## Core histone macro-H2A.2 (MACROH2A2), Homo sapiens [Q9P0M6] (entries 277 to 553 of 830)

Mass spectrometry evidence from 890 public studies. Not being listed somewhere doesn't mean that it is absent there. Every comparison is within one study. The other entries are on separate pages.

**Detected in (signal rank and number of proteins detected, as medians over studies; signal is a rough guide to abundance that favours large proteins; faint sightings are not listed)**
- chorionic villi — #880 of 1500 (1 study)
- intestinal organoid monolayers (Homo sapiens with microbial community) — #1800 of 6300 (1 study)
- glioma stem cells — #1900 of 7000 (1 study)
- iris — #1200 of 2800 (1 study)
- A549-hACE2 cells (Homo sapiens with Severe acute respiratory syndrome coronavirus 2) — #1900 of 6700 (1 study)
- Calu-3 cells — #2000 of 7400 (2 studies, 1700 to 2300)
- iPSC-derived midbrain dopaminergic neurons — #1900 of 6800 (2 studies, 210 to 3600)
- cultured breast cell line — #1900 of 6900 (1 study)
- neural stem cells — #2100 of 8400 (2 studies, 66 to 4200)
- kidney cortex — #1600 of 4600 (2 studies, 1200 to 1900)
- C-28/I2 cells — #1400 of 3800 (1 study)
- glomerulus — #1300 of 2900 (2 studies, 1200 to 1400)
- HCT116 cells — #1800 of 5700 (28 studies, middle half 1500 to 2200)
- PC-3 cells — #1900 of 6400 (7 studies, 950 to 5100)
- synovial fibroblasts — #1800 of 6000 (1 study)
- A375R cells — #1800 of 5600 (1 study)
- A549 cells — #1900 of 6300 (23 studies, middle half 1500 to 2300)
- HaCaT cells — #1700 of 4900 (6 studies, 1200 to 2900)
- organotypic epidermis — #2000 of 6700 (1 study)
- skin mast cells — #1300 of 2900 (1 study)
- neutrophils — #1500 of 3900 (2 studies, 1000 to 2000)
- epidermal keratinocytes — #1400 of 3400 (2 studies, 1400 to 1500)
- stem cell-derived cerebral organoids — #1800 of 5600 (1 study)
- peripheral blood AML blasts — #1800 of 5500 (1 study)
- pancreatic stroma — #1100 of 2000 (1 study)
- HMC3 cells — #2200 of 8100 (2 studies, 880 to 3500)
- EA.hy926 cells — #2200 of 7900 (2 studies, 2000 to 2400)
- dental pulp stem cells — #1600 of 4400 (1 study)
- hippocampal graft (Homo sapiens with Mus musculus) — #2200 of 7600 (1 study)
- A549-ACE2 cells (Homo sapiens with Severe acute respiratory syndrome-related coronavirus) — #1900 of 5700 (1 study)
- MEL202 R625G-DEG cells — #2200 of 7900 (1 study)
- luminal progenitor cells — #1900 of 5800 (1 study)
- Huh7 cells — #2100 of 7400 (9 studies, middle half 1700 to 3200)
- Huh7 cells (Homo sapiens with Severe acute respiratory syndrome coronavirus 2) — #1900 of 5900 (2 studies, 1000 to 2800)
- small airway — #1300 of 2600 (1 study)
- meningioma — #1200 of 2100 (1 study)
- U2OS cells — #1800 of 5000 (15 studies, middle half 1300 to 2300)
- Flp-In 293 cells — #2200 of 7700 (1 study)
- bronchial epithelial cells — #1700 of 4600 (2 studies, 1100 to 2300)
- soleus muscle — #1500 of 3600 (1 study)
- BPH1 cells — #1000 of 1600 (1 study)
- giant cell tumor of bone cells — #2100 of 7000 (1 study)
- iPSC-derived neural stem cells (Homo sapiens with Zika virus) — #970 of 1500 (1 study)
- carotid atherosclerotic plaque — #1700 of 4400 (1 study)
- dermal fibroblasts — #2000 of 6200 (4 studies, 1500 to 3500)
- epithelium overlying fibroblastic foci — #1300 of 2500 (1 study)
- esophagus — #2000 of 5800 (3 studies, 1900 to 3000)
- BT40 cells — #1700 of 4600 (1 study)
- HT-29 cells — #2400 of 8600 (2 studies, 470 to 4300)
- OKF6/TERT1 cells — #1700 of 4100 (1 study)
- SNU-423 cells — #2100 of 6600 (1 study)
- interventricular septum — #1900 of 5400 (1 study)
- skeletal muscle — #1600 of 3800 (4 studies, 1100 to 3100)
- RMG-1 cells — #1300 of 2500 (1 study)
- HFFF2 cells — #2200 of 6700 (1 study)
- RD cells — #2300 of 7700 (2 studies, 2200 to 2500)
- urothelial tumor cells — #1600 of 3700 (1 study)
- SW480 cells — #2400 of 7900 (5 studies, 750 to 3700)
- esophageal epithelium — #1300 of 2500 (1 study)
- colon mucosa — #1700 of 4200 (3 studies, 1500 to 1800)
- pancreatic duct-like organoids — #1700 of 4200 (1 study)
- skin — #1600 of 3700 (7 studies, 540 to 2500)
- fibroblasts — #2200 of 6800 (3 studies, 2100 to 4400)
- peripheral blood leukemia cells — #2000 of 5600 (3 studies, 1600 to 2400)
- bone marrow mesenchymal stem cells — #2000 of 5500 (2 studies, 1500 to 2600)
- DKFZ-BT66 cells — #2100 of 5700 (1 study)
- HPAF-II cells — #1900 of 4900 (1 study)
- iPSC-derived macrophages — #2200 of 6400 (2 studies, 1500 to 2900)
- stem cell-derived cardiomyocyte aggregates — #1700 of 4000 (1 study)
- Calu-3 cells (Homo sapiens with Severe acute respiratory syndrome coronavirus 2) — #2400 of 7400 (4 studies, 1700 to 3800)
- enteroids — #2200 of 6300 (1 study)
- HPAC cells — #2200 of 6100 (1 study)
- HEK293 Flp-In cells — #2500 of 8400 (1 study)
- fibroblastic foci — #1200 of 2000 (2 studies, 880 to 1600)
- prefrontal cortex — #2600 of 8500 (1 study)
- CD34+ hematopoietic stem/progenitor cells — #2300 of 7000 (1 study)
- head and neck squamous cell carcinoma tumor — #2700 of 9200 (1 study)
- HFFF-TERT fibroblasts (Homo sapiens with Human betaherpesvirus 5) — #2300 of 7000 (2 studies, 2000 to 2700)
- Caki-1 cells — #1300 of 2200 (1 study)
- HepAD38 cells — #1900 of 4400 (1 study)
- epidermis of skin equivalent — #1700 of 3700 (1 study)
- keratinocytes — #1900 of 4400 (2 studies, 1300 to 2400)
- osteoblasts — #2400 of 7100 (1 study)
- N/TERT keratinocytes — #2000 of 4700 (1 study)
- SK-MEL-2 cells — #2600 of 8000 (1 study)
- myocardium — #2200 of 6000 (1 study)
- meninges — #1500 of 2800 (2 studies, 1500 to 1600)
- middle temporal gyrus — #1700 of 3200 (1 study)
- MRC-5 cells (Homo sapiens with Simian adenovirus Y25 with Severe acute respiratory syndrome coronavirus 2) — #2300 of 5900 (1 study)
- OVCAR-8 cells — #2300 of 6300 (2 studies, 2100 to 2600)
- SK-HEP-1 cells — #1800 of 3600 (1 study)
- NCI-H292 cells — #2300 of 6000 (1 study)
- HFF-1 cells (Homo sapiens with Human betaherpesvirus 5) — #2100 of 5100 (1 study)
- right atrial appendage — #1900 of 3900 (1 study)
- sensorimotor cortex — #1700 of 3200 (1 study)
- renal proximal tubular epithelial cells — #2600 of 7500 (1 study)
- PNT1A cells — #2200 of 5300 (1 study)
- perirhinal cortex — #2100 of 4900 (1 study)
- intrahepatic cholangiocarcinoma cell lines — #1500 of 2700 (1 study)
- MRC-5 cells — #2300 of 5900 (1 study)
- induced pluripotent stem cells — #2700 of 7800 (14 studies, middle half 1800 to 3700)
- skin fibroblasts — #2200 of 5100 (4 studies, 1100 to 2900)
- GAMG cells — #2500 of 7000 (2 studies, 2300 to 2800)
- SU.86.86 cells — #2700 of 7900 (1 study)
- liver — #2100 of 4900 (13 studies, middle half 1600 to 2400)
- CuFi-5 cells — #1800 of 3700 (1 study)
- temporal lobe — #1900 of 3800 (1 study)
- pleura — #2300 of 5500 (1 study)
- PEER cells — #1800 of 3400 (1 study)
- bile duct — #1600 of 2800 (2 studies, 180 to 3100)
- NCI-H1568 cells — #2600 of 7200 (1 study)
- olfactory neuroepithelial cells — #1700 of 2900 (1 study)
- renal proximal tubular epithelial cells (Homo sapiens with BK polyomavirus) — #2700 of 7500 (1 study)
- Huh7 xenograft tumor (Homo sapiens with Mus musculus) — #2100 of 4400 (1 study)
- A549 cells (Homo sapiens with Severe acute respiratory syndrome coronavirus 2) — #2100 of 4500 (3 studies, 1200 to 2100)
- DLD-1 cells — #2600 of 6600 (5 studies, 1200 to 4600)
- stratum corneum — #1900 of 3500 (1 study)
- HFF-1 cells — #2700 of 7200 (2 studies, 2300 to 3100)
- myotubes — #2200 of 4800 (1 study)
- bronchial epithelial cells (Homo sapiens with Severe acute respiratory syndrome coronavirus 2) — #2300 of 5400 (1 study)
- brainstem — #2000 of 4000 (1 study)
- A549 cells (Homo sapiens with Influenza B virus) — #2300 of 5300 (1 study)
- liver spheroids — #2500 of 5900 (1 study)
- hepatic stellate cells — #2600 of 6400 (1 study)
- iPSC-derived endothelial cells — #2600 of 6700 (1 study)
- subcutaneous adipose tissue — #2200 of 4800 (2 studies, 2000 to 2500)
- LOUCY cells — #1900 of 3600 (1 study)
- NLF cells — #1900 of 3600 (1 study)
- myoblasts — #1900 of 3400 (1 study)
- HFFF-TERT fibroblasts — #2700 of 6900 (2 studies, 2500 to 3000)
- KGN cells — #2100 of 4100 (3 studies, 1800 to 2200)
- mesenchymal stem cells — #1900 of 3300 (3 studies, 1300 to 3800)
- K029A cells — #2700 of 6600 (1 study)
- myospheres — #1600 of 2500 (1 study)
- Purkinje cells — #1900 of 3400 (1 study)
- A375 cells — #2600 of 6100 (7 studies, 1700 to 4800)
- cultured adipocytes — #2600 of 6000 (1 study)
- THP-1 cells — #2600 of 6100 (7 studies, 1500 to 3900)
- anterior lens capsule — #2500 of 5500 (1 study)
- skull — #2200 of 4200 (2 studies, 2100 to 2300)
- cerebral cortex — #2500 of 5500 (5 studies, 41 to 2600)
- coronary artery smooth muscle cells — #2200 of 4000 (1 study)
- BT-549 cells — #2800 of 7000 (1 study)
- myoblasts (Homo sapiens with Zika virus) — #2000 of 3300 (1 study)
- HAP1 cells — #2900 of 7100 (8 studies, middle half 2300 to 4100)
- medulla oblongata — #1800 of 2900 (1 study)
- DKFZ-BT40 cells — #2600 of 5600 (1 study)
- acute myeloid leukemia cells — #2300 of 4300 (1 study)
- placental villi (Homo sapiens with Zika virus) — #2000 of 3200 (1 study)
- 3D bone model — #2000 of 3300 (1 study)
- SW1990 cells — #2900 of 7000 (1 study)
- HGEK-16 gingival keratinocytes (Homo sapiens with Aggregatibacter aphrophilus with Aggregatibacter actinomycetemcomitans) — #2000 of 3300 (1 study)
- pericytes — #2800 of 6500 (1 study)
- HGEK-16 gingival keratinocytes (Homo sapiens with Aggregatibacter actinomycetemcomitans) — #2000 of 3300 (1 study)
- Kasumi-1 cells — #2700 of 5900 (1 study)
- bronchial epithelial cells (Homo sapiens with Severe acute respiratory syndrome-related coronavirus) — #2600 of 5400 (1 study)
- HFFF-TERT fibroblasts (Homo sapiens with Vaccinia virus) — #3000 of 6900 (2 studies, 2700 to 3200)
- colon goblet cells — #2900 of 6800 (1 study)
- Ishikawa cells — #2900 of 6800 (1 study)
- T2 cells — #2400 of 4700 (1 study)
- germinal vesicle oocytes — #2800 of 6000 (1 study)
- HGEK-16 gingival keratinocytes — #2000 of 3100 (1 study)
- jejunal enterocytes — #2800 of 6200 (1 study)
- left ventricle — #2700 of 5600 (4 studies, 2000 to 3400)
- HBEC3-KT cells — #2400 of 4600 (1 study)
- heart left ventricle — #2700 of 5500 (3 studies, 1600 to 5000)
- prostate tumor orthograft (Homo sapiens with Mus musculus) — #2000 of 3100 (1 study)
- HSB-2 cells — #2100 of 3300 (1 study)
- HGEK-16 gingival keratinocytes (Homo sapiens with Aggregatibacter aphrophilus) — #2100 of 3300 (1 study)
- A549 cells (Homo sapiens with Human adenovirus C serotype 5) — #2700 of 5600 (1 study)
- foreskin fibroblasts — #3100 of 7200 (1 study)
- hepatocyte spheroids — #2100 of 3200 (1 study)
- ME-1 cells — #2800 of 5800 (1 study)
- patient-derived tumoroids — #3000 of 6600 (1 study)
- placental villi — #2100 of 3200 (1 study)
- peripheral blood mononuclear cells — #3000 of 6300 (2 studies, 2700 to 3300)
- blood neutrophils — #2400 of 4000 (5 studies, 290 to 2800)
- white matter — #2700 of 5200 (2 studies, 1700 to 3800)
- monocyte-derived macrophages — #2900 of 5700 (5 studies, 1400 to 3500)
- meibomian gland carcinoma cells — #2300 of 3800 (1 study)
- intracellular in epithelial cells (Pseudomonas aeruginosa with Homo sapiens) — #2500 of 4200 (1 study)
- femoral artery — #2300 of 3600 (1 study)
- fibroblasts (Homo sapiens with human cytomegalovirus) — #3100 of 6600 (1 study)
- skeletal muscle fibers — #2200 of 3200 (1 study)
- NCI-H1650 cells — #2200 of 3300 (1 study)
- THP-1 macrophages — #2800 of 5500 (6 studies, 1100 to 3500)
- NCI-H1975 cells — #3400 of 7900 (1 study)
- HaCaT cells (Homo sapiens with Human alphaherpesvirus 1) — #2900 of 5800 (1 study)
- jejunal mucosa — #3100 of 6400 (1 study)
- MDA-MB-231-LM2 cells — #2900 of 5600 (1 study)
- EGI-1 cells — #3000 of 5800 (1 study)
- NCI-H838 cells — #2200 of 3100 (1 study)
- Huh7 cells (Homo sapiens with MERS coronavirus) — #3300 of 6900 (1 study)
- pluripotent stem cells — #3000 of 5600 (1 study)
- SCC13 cells — #2600 of 4400 (1 study)
- K562 cells — #3500 of 7700 (3 studies, 1900 to 4900)
- SeAx cells — #2400 of 3500 (1 study)
- SNU-C5 cells (Homo sapiens with Escherichia coli) — #3800 of 9100 (1 study)
- bone marrow mesenchymal progenitor cells — #2400 of 3500 (1 study)
- AML blasts — #3100 of 5800 (2 studies, 2300 to 3900)
- intestinal epithelial cell monolayers — #3000 of 5500 (1 study)
- MIA PaCa-2 cells — #3200 of 6100 (7 studies, 430 to 3700)
- hepatocytes — #2900 of 5100 (3 studies, 2800 to 3500)
- LS174T cells — #3200 of 6000 (1 study)
- Caco-2 cells (Homo sapiens with Severe acute respiratory syndrome coronavirus 2) — #3500 of 7400 (1 study)
- colon cancer cells — #3200 of 6100 (1 study)
- Caco-2 cells — #3600 of 7400 (1 study)
- aortic valve — #2600 of 3800 (1 study)
- MV4-11 cells — #3300 of 6300 (4 studies, 2000 to 3900)
- MDA-MB-231 cells — #3200 of 5800 (4 studies, 2600 to 3400)
- HPNE cells — #3000 of 4900 (1 study)
- pericytes (Homo sapiens with Severe acute respiratory syndrome coronavirus 2) — #3400 of 6500 (1 study)
- microglia — #3600 of 7200 (1 study)
- Panc-1 cells — #3400 of 6600 (2 studies, 2200 to 4600)
- SNU-C5 cells — #3800 of 8000 (1 study)
- pericytes (Homo sapiens with Human immunodeficiency virus 1 with Severe acute respiratory syndrome coronavirus 2) — #3500 of 6500 (1 study)
- substantia nigra — #3100 of 5200 (1 study)
- iPS cells — #3500 of 6700 (2 studies, 1600 to 5400)
- CD8+ CAR-T cells — #3500 of 6400 (1 study)
- HT-1080 cells — #4100 of 8900 (1 study)
- intermediate monocytes — #2800 of 4100 (1 study)
- tumor pericytes — #3300 of 5600 (1 study)
- hippocampus — #3000 of 4700 (2 studies, 2700 to 3400)
- cancer-associated fibroblasts — #3600 of 6700 (2 studies, 2800 to 4500)
- MFM223 and MDA-MB-231 cells — #3800 of 6900 (1 study)
- jejunal enteroids — #3700 of 6700 (1 study)
- hTERT RPE-1 cells — #4000 of 7800 (2 studies, 3800 to 4300)
- KURAMOCHI cells — #3300 of 5100 (1 study)
- iPSC-derived microglia — #3800 of 6700 (2 studies, 3500 to 4100)
- CA1 region of hippocampus — #3400 of 5300 (1 study)
- Jurkat cells — #3700 of 6200 (3 studies, 1900 to 5800)
- right atrium — #3400 of 5300 (1 study)
- ML-2 cells — #3600 of 5800 (1 study)
- gastric cancer cell lines — #4100 of 7500 (1 study)
- HCT-15 cells — #3700 of 5900 (2 studies, 3100 to 4300)
- GP2d cells — #3800 of 6200 (1 study)
- PLB-985 cells — #3700 of 5900 (1 study)
- THP-1 cells (Homo sapiens with Semliki Forest virus) — #3400 of 4900 (1 study)
- SK-MEL-28 cells — #5100 of 11000 (1 study)
- glioblastoma cells — #4200 of 7200 (1 study)
- IMR-90 cells — #4300 of 7500 (1 study)
- 1321N1 cells — #5200 of 11000 (1 study)
- SIG-M5 cells — #3800 of 5800 (1 study)
- fibroblasts (Homo sapiens with Murine respirovirus) — #4300 of 7300 (1 study)
- Mono-Mac-6 cells — #3900 of 6000 (1 study)
- Panc 10.05 cells — #3800 of 5500 (1 study)
- Huh7 cells (Homo sapiens with SARS coronavirus) — #4200 of 6500 (1 study)
- A549 cells (Homo sapiens with Simian adenovirus Y25 with Severe acute respiratory syndrome coronavirus 2) — #4200 of 6400 (1 study)
- CD4+ T cells — #4700 of 7700 (1 study)
- LS1034 cells — #4800 of 7900 (1 study)
- AsPC-1 cells — #4600 of 6700 (1 study)
- trophectoderm-like cells — #5200 of 8600 (1 study)
- U-87 MG cells — #5000 of 7400 (1 study)
- H441 cells — #5200 of 7600 (1 study)
- BT-20 cells — #5600 of 8100 (1 study)

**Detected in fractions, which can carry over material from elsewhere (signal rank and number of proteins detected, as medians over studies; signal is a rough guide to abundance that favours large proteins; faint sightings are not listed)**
- SH-SY5Y cells, extracellular neuromelanin-like granules — #78 of 1900 (1 study)
- T cells, extracellular vesicles — #52 of 560 (1 study)
- fetal cortex cerebroids, cellular CHAPS-soluble fraction — #120 of 2700 (1 study)
- kidney organoids, extracellular matrix — #130 of 3500 (1 study)
- fetal cortex cerebroids, soluble ECM fraction — #150 of 2800 (1 study)
- H9 embryonic stem cells, acid extractome — #30 of 110 (1 study)
- kidney tubulointerstitium, extracellular matrix-enriched fraction — #130 of 1500 (1 study)
- HEK293 cells, Sarkosyl-soluble fraction — #220 of 3300 (1 study)
- RPE1 cells, chromatin — #260 of 4600 (1 study)
- RL95-2 cells, extracellular vesicles — #150 of 1400 (1 study)
- glomerulus, extracellular matrix-enriched fraction — #150 of 1100 (1 study)
- U2OS cells, chromatin — #280 of 3600 (2 studies, 170 to 380)
- foreskin fibroblasts, nucleus — #320 of 4500 (1 study)
- breast adipose tissue, extracellular vesicles — #240 of 2300 (1 study)
- retina, extracellular vesicles — #210 of 1300 (1 study)
- iPSC-derived cardiac fibroblast matrix, decellularized extracellular matrix — #460 of 5700 (1 study)
- iPSC-derived cortical neurons, insoluble fraction — #370 of 3200 (1 study)
- HCT116 cells, extracellular vesicles — #160 of 630 (1 study)
- HEK293 cells, chromatin — #450 of 4500 (1 study)
- HEK293F cells, nucleus — #560 of 5100 (1 study)
- NCCIT cells, membranes — #480 of 3400 (1 study)
- lung fibroblasts, extracellular matrix — #250 of 850 (1 study)